== Exported protein (BP1864) in Bordetella pertussis [Q7VXB9] ==

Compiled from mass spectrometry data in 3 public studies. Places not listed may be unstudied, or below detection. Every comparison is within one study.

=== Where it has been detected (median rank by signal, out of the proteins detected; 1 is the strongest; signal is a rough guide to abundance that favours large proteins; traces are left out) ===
  cultured cells	no. 1100 of 1900 (2 studies, 750 to 1500)

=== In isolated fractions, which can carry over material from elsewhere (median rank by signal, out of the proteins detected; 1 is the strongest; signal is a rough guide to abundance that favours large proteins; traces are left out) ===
  cultured cells, culture medium	no. 210 of 710 (1 study)

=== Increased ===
  Bordetella pertussis Tohama I cultured in Steiner-Scholte medium; hfq deletion vs wild type, both in iron-depleted medium: quantified only in hfq mutant iron-depleted (n=4)
  Bordetella pertussis Tohama I cultured in Steiner-Scholte medium; iron-depleted vs iron-replete medium, hfq mutant: quantified only in hfq mutant iron-depleted (n=4)
  Bordetella pertussis Tohama I bacterial cells grown in Stainer-Scholte medium; JN1 rplN 5'-UTR mutant vs wild type: 2x (n=3)